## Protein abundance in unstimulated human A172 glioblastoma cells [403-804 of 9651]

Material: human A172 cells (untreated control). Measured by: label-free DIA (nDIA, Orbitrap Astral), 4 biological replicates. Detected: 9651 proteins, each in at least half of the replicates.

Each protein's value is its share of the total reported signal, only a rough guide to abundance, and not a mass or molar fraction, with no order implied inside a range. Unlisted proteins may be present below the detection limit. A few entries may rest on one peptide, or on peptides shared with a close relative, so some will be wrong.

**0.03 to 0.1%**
Acetyl-CoA acetyltransferase, mitochondrial (ACAT1); Cytosolic acyl coenzyme A thioester hydrolase (ACOT7); Low molecular weight phosphotyrosine protein phosphatase (ACP1); Alpha-centractin (ACTR1A); Actin-related protein 3 (ACTR3); THO complex subunit 4 (ALYREF); Acidic leucine-rich nuclear phosphoprotein 32 family member A (ANP32A); Annexin A4 (ANXA4); AP-2 complex subunit alpha-1 (AP2A1); DNA repair nuclease/redox regulator APEX1 (APEX1); Adipocyte plasma membrane-associated protein (APMAP).
Rho GTPase-activating protein 1 (ARHGAP1); ADP-ribosylation factor-like protein 3 (ARL3); Actin-related protein 2/3 complex subunit 2 (ARPC2); Actin-related protein 2/3 complex subunit 3 (ARPC3); Actin-related protein 2/3 complex subunit 5 (ARPC5); Bifunctional purine biosynthesis protein ATIC (ATIC); Sodium/potassium-transporting ATPase subunit alpha-1 (ATP1A1); ATP synthase F(0) complex subunit e, mitochondrial (ATP5ME); ATP synthase peripheral stalk subunit OSCP, mitochondrial (ATP5PO); B-cell receptor-associated protein 31 (BCAP31); Bleomycin hydrolase (BLMH).
Biliverdin reductase A (BLVRA); Basigin (BSG); Caldesmon (CALD1); Macrophage-capping protein (CAPG); Calpain-1 catalytic subunit (CAPN1); Calpain-2 catalytic subunit (CAPN2); Calpain small subunit 1 (CAPNS1); Carbonyl reductase [NADPH] 3 (CBR3); Chromobox protein homolog 3 (CBX3); T-complex protein 1 subunit epsilon (CCT5); T-complex protein 1 subunit zeta-2 (CCT6B).
Hsp90 co-chaperone Cdc37 (CDC37); Cell division control protein 42 homolog (CDC42); Protein CDV3 homolog (CDV3); Cold-inducible RNA-binding protein (CIRBP); Clathrin heavy chain 2 (CLTCL1); Cytosolic non-specific dipeptidase (CNDP2); Coatomer subunit alpha (COPA); Copine-1 (CPNE1); C-terminal-binding protein 2 (CTBP2); Cathepsin B (CTSB); Src substrate cortactin (CTTN).
Aspartate--tRNA ligase, cytoplasmic (DARS1); Dolichyl-diphosphooligosaccharide--protein glycosyltransferase 48 kDa subunit (DDOST); Dihydropyrimidinase-related protein 2 (DPYSL2); Thymidylate kinase (DTYMK); Cytoplasmic dynein 1 heavy chain 1 (DYNC1H1); Eukaryotic translation initiation factor 3 subunit A (EIF3A); Eukaryotic translation initiation factor 3 subunit C (EIF3C); Eukaryotic translation initiation factor 3 subunit F (EIF3F); Eukaryotic translation initiation factor 3 subunit J (EIF3J); Eukaryotic translation initiation factor 4B (EIF4B); Eukaryotic translation initiation factor 4 gamma 1 (EIF4G1).
Eukaryotic translation initiation factor 5B (EIF5B); Eukaryotic translation initiation factor 6 (EIF6); ELAV-like protein 1 (ELAVL1); Enhancer of rudimentary homolog (ERH); Flap endonuclease 1 (FEN1); Far upstream element-binding protein 1 (FUBP1); RNA-binding protein FUS (FUS); Glucose-6-phosphate 1-dehydrogenase (G6PD); Glycine--tRNA ligase (GARS1); Lactoylglutathione lyase (GLO1); Glyoxalase domain-containing protein 4 (GLOD4).
Glutaredoxin-3 (GLRX3); Guanine nucleotide-binding protein G(I)/G(S)/G(O) subunit gamma-12 (GNG12); Histidine--tRNA ligase, cytoplasmic (HARS1); Signal peptide peptidase (HM13); Heterogeneous nuclear ribonucleoprotein H3 (HNRNPH3); Heat shock protein 105 kDa (HSPH1); Isoleucine--tRNA ligase, cytoplasmic (IARS1); Isopentenyl-diphosphate Delta-isomerase 1 (IDI1); Inosine-5'-monophosphate dehydrogenase 2 (IMPDH2); Importin-5 (IPO5); Integrin beta-1 (ITGB1).
Importin subunit alpha-1 (KPNA2); Lysosome-associated membrane glycoprotein 1 (LAMP1); Leucine-rich PPR motif-containing protein, mitochondrial (LRPPRC); Microtubule-associated protein RP/EB family member 1 (MAPRE1); S-adenosylmethionine synthase isoform type-2 (MAT2A); Microsomal glutathione S-transferase 2 (MGST2); C-1-tetrahydrofolate synthase, cytoplasmic (MTHFD1); Myeloid-derived growth factor (MYDGF); Myosin regulatory light polypeptide 9 (MYL9); Protein Niban 2 (NIBAN2); Puromycin-sensitive aminopeptidase (NPEPPS).
Cleavage and polyadenylation specificity factor subunit 5 (NUDT21); Bifunctional phosphoribosylaminoimidazole carboxylase/phosphoribosylaminoimidazole succinocarboxamide synthetase (PAICS); Poly [ADP-ribose] polymerase 1 (PARP1); Proliferating cell nuclear antigen (PCNA); Programmed cell death protein 5 (PDCD5); Programmed cell death 6-interacting protein (PDCD6IP); ATP-dependent 6-phosphofructokinase, platelet type (PFKP); Liprin-beta-2 (PPFIBP2); Peptidyl-prolyl cis-trans isomerase A-like 4H (PPIAL4H); Protein phosphatase methylesterase 1 (PPME1); Proteasome subunit alpha type-3 (PSMA3).
Proteasome subunit alpha type-4 (PSMA4); Proteasome subunit alpha type-7 (PSMA7); Proteasome subunit beta type-1 (PSMB1); 26S proteasome regulatory subunit 7 (PSMC2); 26S proteasome regulatory subunit 6B (PSMC4); 26S proteasome regulatory subunit 8 (PSMC5); 26S proteasome non-ATPase regulatory subunit 1 (PSMD1); 26S proteasome non-ATPase regulatory subunit 11 (PSMD11); 26S proteasome non-ATPase regulatory subunit 14 (PSMD14); Proteasome activator complex subunit 3 (PSME3); Parathymosin (PTMS).
Ras-related protein Rab-5C (RAB5C); Ras-related C3 botulinum toxin substrate 1 (RAC1); RNA-binding protein Raly (RALY); Ran-specific GTPase-activating protein (RANBP1); Arginine--tRNA ligase, cytoplasmic (RARS1); Reticulocalbin-1 (RCN1); Transforming protein RhoA (RHOA); Large ribosomal subunit protein eL15 (RPL15); Large ribosomal subunit protein eL20 (RPL18A); Large ribosomal subunit protein eL28 (RPL28); Large ribosomal subunit protein uL3 (RPL3).
Large ribosomal subunit protein eL36 (RPL36); Dolichyl-diphosphooligosaccharide--protein glycosyltransferase subunit 2 (RPN2); Small ribosomal subunit protein uS19 (RPS15); Small ribosomal subunit protein eS21 (RPS21); Small ribosomal subunit protein eS26 (RPS26); Small ribosomal subunit protein eS27 (RPS27); Small ribosomal subunit protein uS7 (RPS5); Protein S100-A16 (S100A16); Protein transport protein Sec31A (SEC31A); Septin-11 (SEPTIN11); Septin-2 (SEPTIN2).
Septin-7 (SEPTIN7); Amino acid transporter heavy chain SLC3A2 (SLC3A2); Staphylococcal nuclease domain-containing protein 1 (SND1); U1 small nuclear ribonucleoprotein A (SNRPA); Small nuclear ribonucleoprotein Sm D1 (SNRPD1); Small nuclear ribonucleoprotein Sm D3 (SNRPD3); Small nuclear ribonucleoprotein-associated protein N (SNRPN); NHP2-like protein 1 (SNU13); Spectrin alpha chain, non-erythrocytic 1 (SPTAN1); Spermidine synthase (SRM); Signal recognition particle 14 kDa protein (SRP14).
Serine/arginine-rich splicing factor 4 (SRSF4); Stathmin-2 (STMN2); Protein SGT1 homolog (SUGT1); Tubulin-specific chaperone A (TBCA); Thy-1 membrane glycoprotein (THY1); Calcium load-activated calcium channel (TMCO1); Tumor protein D54 (TPD52L2); Translationally-controlled tumor protein (TPT1); Tubulin beta-3 chain (TUBB3); Thioredoxin reductase 1, cytoplasmic (TXNRD1); Splicing factor U2AF 65 kDa subunit (U2AF2).
U2 snRNP-associated SURP motif-containing protein (U2SURP); SUMO-conjugating enzyme UBC9 (UBE2I); UTP--glucose-1-phosphate uridylyltransferase (UGP2); Ubiquitin carboxyl-terminal hydrolase 5 (USP5); Vesicle-associated membrane protein-associated protein A (VAPA); Vacuolar protein sorting-associated protein 26A (VPS26A); Vacuolar protein sorting-associated protein 35 (VPS35); 14-3-3 protein eta (YWHAH); Zinc finger protein 177 (ZNF177).

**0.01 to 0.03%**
ATP-binding cassette sub-family F member 1 (ABCF1); Very long-chain specific acyl-CoA dehydrogenase, mitochondrial (ACADVL); Actin-related protein 3B (ACTR3B); Adenylosuccinate synthetase isozyme 2 (ADSS2); Protein AHNAK2 (AHNAK2); Activator of 90 kDa heat shock protein ATPase homolog 1 (AHSA1); Aminoacyl tRNA synthase complex-interacting multifunctional protein 2 (AIMP2); A-kinase anchor protein 12 (AKAP12); Aldo-keto reductase family 1 member D1 (AKR1D1); 4-trimethylaminobutyraldehyde dehydrogenase (ALDH9A1).
Annexin A11 (ANXA11); Annexin A3 (ANXA3); AP-1 complex subunit beta-1 (AP1B1); Apoptosis inhibitor 5 (API5); Coatomer subunit delta (ARCN1); Asparagine synthetase [glutamine-hydrolyzing] (ASNS); ATPase family AAA domain-containing protein 3A (ATAD3A); Atlastin-3 (ATL3); ATP synthase F(1) complex subunit gamma, mitochondrial (ATP5F1C); ATP synthase F(0) complex subunit g, mitochondrial (ATP5MG).
ATP synthase F(0) complex subunit k, mitochondrial (ATP5MK); ATP synthase peripheral stalk subunit b, mitochondrial (ATP5PB); V-type proton ATPase subunit d 2 (ATP6V0D2); Transcription factor BTF3 (BTF3); eIF5-mimic protein 2 (BZW1); Complement component 1 Q subcomponent-binding protein, mitochondrial (C1QBP); Multifunctional protein CAD (CAD); F-actin-capping protein subunit beta (CAPZB); Caveolae-associated protein 2 (CAVIN2); Carbonyl reductase [NADPH] 1 (CBR1).
Cell cycle and apoptosis regulator protein 2 (CCAR2); CD63 antigen (CD63); CD99 antigen (CD99); Cyclin-dependent kinase 1 (CDK1); Choline/ethanolaminephosphotransferase 1 (CEPT1); Charged multivesicular body protein 4b (CHMP4B); Calponin-3 (CNN3); Protein canopy homolog 2 (CNPY2); Coatomer subunit beta (COPB1); Coatomer subunit beta' (COPB2).
Coatomer subunit epsilon (COPE); Coatomer subunit gamma-1 (COPG1); Coronin-1B (CORO1B); Coronin-1C (CORO1C); Cleavage and polyadenylation specificity factor subunit 6 (CPSF6); Cysteine-rich protein 1 (CRIP1); Casein kinase II subunit alpha (CSNK2A1); Catenin alpha-1 (CTNNA1); Cytochrome b5 type B (CYB5B); Dynactin subunit 2 (DCTN2).
DNA damage-binding protein 1 (DDB1); Probable ATP-dependent RNA helicase DDX17 (DDX17); Nucleolar RNA helicase 2 (DDX21); Spliceosome RNA helicase DDX39B (DDX39B); ATP-dependent RNA helicase DDX3X (DDX3X); ATP-dependent RNA helicase DDX50 (DDX50); Protein DEK (DEK); ATP-dependent RNA helicase DHX15 (DHX15); Dihydrolipoyl dehydrogenase, mitochondrial (DLD); Dihydrolipoyllysine-residue succinyltransferase component of 2-oxoglutarate dehydrogenase complex, mitochondrial (DLST).
DnaJ homolog subfamily A member 1 (DNAJA1); DnaJ homolog subfamily B member 1 (DNAJB1); DnaJ homolog subfamily C member 9 (DNAJC9); Deoxyribonuclease-2-alpha (DNASE2); Dynamin-2 (DNM2); Dynamin-3 (DNM3); Cytoplasmic dynein 1 intermediate chain 2 (DYNC1I2); Endothelial differentiation-related factor 1 (EDF1); Elongation factor 1-alpha 2 (EEF1A2); EH domain-containing protein 3 (EHD3).
Eukaryotic translation initiation factor 1b (EIF1B); Eukaryotic translation initiation factor 2 subunit 3 (EIF2S3); Eukaryotic translation initiation factor 3 subunit B (EIF3B); Eukaryotic translation initiation factor 3 subunit E (EIF3E); Eukaryotic translation initiation factor 3 subunit H (EIF3H); Eukaryotic translation initiation factor 3 subunit I (EIF3I); Eukaryotic translation initiation factor 3 subunit K (EIF3K); Eukaryotic initiation factor 4A-III (EIF4A3); Eukaryotic translation initiation factor 5 (EIF5); Elongin-B (ELOB).
Bifunctional glutamate/proline--tRNA ligase (EPRS1); Erlin-2 (ERLIN2); Endoplasmic reticulum resident protein 44 (ERP44); S-formylglutathione hydrolase (ESD); Extended synaptotagmin-1 (ESYT1); Eukaryotic peptide chain release factor subunit 1 (ETF1); RNA-binding protein EWS (EWSR1); Phenylalanine--tRNA ligase alpha subunit (FARSA); Phenylalanine--tRNA ligase beta subunit (FARSB); Peptidyl-prolyl cis-trans isomerase FKBP1A (FKBP1A).
Peptidyl-prolyl cis-trans isomerase FKBP9 (FKBP9); RNA-binding protein FXR2 (FXR2); Trifunctional purine biosynthetic protein adenosine-3 (GART); Rab GDP dissociation inhibitor alpha (GDI1); ATPase GET3 (GET3); Glutaminase kidney isoform, mitochondrial (GLS); Glutamate dehydrogenase 1, mitochondrial (GLUD1); GrpE protein homolog 1, mitochondrial (GRPEL1); Hydroxyacyl-coenzyme A dehydrogenase, mitochondrial (HADH); Trifunctional enzyme subunit alpha, mitochondrial (HADHA).
Vigilin (HDLBP); Beta-hexosaminidase subunit beta (HEXB); 3-hydroxyisobutyrate dehydrogenase, mitochondrial (HIBADH); Hexokinase-1 (HK1); HLA class I histocompatibility antigen, A alpha chain (HLA-A); High mobility group protein B3 (HMGB3); Heterogeneous nuclear ribonucleoprotein A/B (HNRNPAB); Heterogeneous nuclear ribonucleoprotein F (HNRNPF); Heterogeneous nuclear ribonucleoprotein R (HNRNPR); 3-hydroxyacyl-CoA dehydrogenase type-2 (HSD17B10).
Very-long-chain 3-oxoacyl-CoA reductase (HSD17B12); Hypoxia up-regulated protein 1 (HYOU1); Isocitrate dehydrogenase [NADP] cytoplasmic (IDH1); Isocitrate dehydrogenase [NADP], mitochondrial (IDH2); Importin-9 (IPO9); Integrin alpha-3 (ITGA3); Jupiter microtubule associated homolog 2 (JPT2); Lysine--tRNA ligase (KARS1); Kinesin-1 heavy chain (KIF5B); Keratin, type I cytoskeletal 14 (KRT14).
Leucine--tRNA ligase, cytoplasmic (LARS1); Protein mago nashi homolog 2 (MAGOHB); Methionine--tRNA ligase, cytoplasmic (MARS1); Methionine adenosyltransferase 2 subunit beta (MAT2B); DNA replication licensing factor MCM2 (MCM2); DNA replication licensing factor MCM3 (MCM3); DNA replication licensing factor MCM4 (MCM4); DNA replication licensing factor MCM6 (MCM6); DNA replication licensing factor MCM7 (MCM7); Small ribosomal subunit protein mS27 (MRPS27).
Cytochrome c oxidase subunit 2 (MT-CO2); Major vault protein (MVP); Unconventional myosin-Ic (MYO1C); N-acetylneuraminate-9-phosphate synthase (NANS); Asparagine--tRNA ligase, cytoplasmic (NARS1); Nuclear autoantigenic sperm protein (NASP); NADH dehydrogenase [ubiquinone] iron-sulfur protein 5 (NDUFS5); Ubiquitin-like protein NEDD8 (NEDD8); Nestin (NES); Nucleolar and coiled-body phosphoprotein 1 (NOLC1).
Nuclear migration protein nudC (NUDC); ADP-sugar pyrophosphatase (NUDT5); Nuclear transport factor 2 (NUTF2); Ubiquitin thioesterase OTUB1 (OTUB1); Serine/threonine-protein kinase OSR1 (OXSR1); Platelet-activating factor acetylhydrolase IB subunit beta (PAFAH1B1); Platelet-activating factor acetylhydrolase IB subunit alpha2 (PAFAH1B2); Platelet-activating factor acetylhydrolase IB subunit alpha1 (PAFAH1B3); Protein PBDC1 (PBDC1); PEST proteolytic signal-containing nuclear protein (PCNP).
Pyruvate dehydrogenase E1 component subunit alpha, somatic form, mitochondrial (PDHA1); PDZ and LIM domain protein 1 (PDLIM1); Prefoldin subunit 1 (PFDN1); Prefoldin subunit 6 (PFDN6); Profilin-2 (PFN2); Membrane-associated progesterone receptor component 2 (PGRMC2); 5'-3' exonuclease PLD3 (PLD3); Inorganic pyrophosphatase (PPA1); Serine/threonine-protein phosphatase PP1-beta catalytic subunit (PPP1CB); Serine/threonine-protein phosphatase PP1-gamma catalytic subunit (PPP1CC).
Peroxiredoxin-4 (PRDX4); Ribose-phosphate pyrophosphokinase 2 (PRPS2); Proteasome subunit alpha type-2 (PSMA2); Proteasome subunit beta type-4 (PSMB4); Proteasome subunit beta type-5 (PSMB5); Proteasome subunit beta type-7 (PSMB7); 26S proteasome non-ATPase regulatory subunit 3 (PSMD3); 26S proteasome non-ATPase regulatory subunit 4 (PSMD4); 26S proteasome non-ATPase regulatory subunit 5 (PSMD5); 26S proteasome non-ATPase regulatory subunit 7 (PSMD7).
Paraspeckle component 1 (PSPC1); Phosphoserine phosphatase (PSPH); Serine/threonine-protein phosphatase 2A activator (PTPA); Poly(U)-binding-splicing factor PUF60 (PUF60); Glutamine--tRNA ligase (QARS1); Ras-related protein Rab-14 (RAB14); Ras-related protein Rab-1A (RAB1A); Ras-related protein Rab-2A (RAB2A); UV excision repair protein RAD23 homolog A (RAD23A); Histone-binding protein RBBP7 (RBBP7).
Receptor expression-enhancing protein 5 (REEP5); GTP-binding protein Rheb (RHEB); Large ribosomal subunit protein uL16 (RPL10); Large ribosomal subunit protein eL30 (RPL30); Large ribosomal subunit protein eL32 (RPL32); Putative ribosomal protein eS10-like (RPS10P5); Ribosome-binding protein 1 (RRBP1); RNA-splicing ligase RtcB homolog (RTCB); RuvB-like 2 (RUVBL2); Scaffold attachment factor B2 (SAFB2).
Small COPII coat GTPase SAR1A (SAR1A); SAP domain-containing ribonucleoprotein (SARNP); Serine--tRNA ligase, cytoplasmic (SARS1); Sterol carrier protein 2 (SCP2); Secernin-1 (SCRN1); Vesicle-trafficking protein SEC22b (SEC22B); Splicing factor 3B subunit 1 (SF3B1); Splicing factor 3B subunit 2 (SF3B2); Splicing factor 3B subunit 3 (SF3B3); Solute carrier family 2, facilitated glucose transporter member 1 (SLC2A1).
Adenosine 3'-phospho 5'-phosphosulfate transporter 1 (SLC35B2); SRA stem-loop-interacting RNA-binding protein, mitochondrial (SLIRP); U1 small nuclear ribonucleoprotein 70 kDa (SNRNP70); U2 small nuclear ribonucleoprotein A' (SNRPA1); Small nuclear ribonucleoprotein E (SNRPE); Putative small nuclear ribonucleoprotein G-like protein 15 (SNRPGP15); Sorting nexin-3 (SNX3); Signal peptidase complex subunit 2 (SPCS2); Spectrin beta chain, non-erythrocytic 1 (SPTBN1); Spectrin beta chain, non-erythrocytic 2 (SPTBN2).
Sequestosome-1 (SQSTM1); Signal recognition particle 9 kDa protein (SRP9); Signal recognition particle receptor subunit beta (SRPRB); Serine/arginine repetitive matrix protein 2 (SRRM2); Serine/arginine-rich splicing factor 6 (SRSF6); Serine/arginine-rich splicing factor 9 (SRSF9); Translocon-associated protein subunit alpha (SSR1); Translocon-associated protein subunit delta (SSR4); FACT complex subunit SSRP1 (SSRP1); Synaptogyrin-2 (SYNGR2).
Threonine--tRNA ligase 1, cytoplasmic (TARS1); Transmembrane protein 43 (TMEM43); DNA topoisomerase 1 (TOP1); Transformer-2 protein homolog beta (TRA2B); Translin (TSN); Tubulin alpha-3C chain (TUBA3C/TUBA3D); Twinfilin-1 (TWF1); Thioredoxin-like protein 1 (TXNL1); UDP-N-acetylhexosamine pyrophosphorylase (UAP1); UDP-N-acetylhexosamine pyrophosphorylase-like protein 1 (UAP1L1).
Ubiquitin-associated protein 2-like (UBAP2L); Ubiquitin-conjugating enzyme E2 K (UBE2K); Ubiquitin-conjugating enzyme E2 L3 (UBE2L3); NEDD8-conjugating enzyme Ubc12 (UBE2M); UDP-glucose 6-dehydrogenase (UGDH); Valine--tRNA ligase (VARS1); Vacuolar protein sorting-associated protein 4B (VPS4B); Exportin-1 (XPO1); BUB3-interacting and GLEBS motif-containing protein ZNF207 (ZNF207).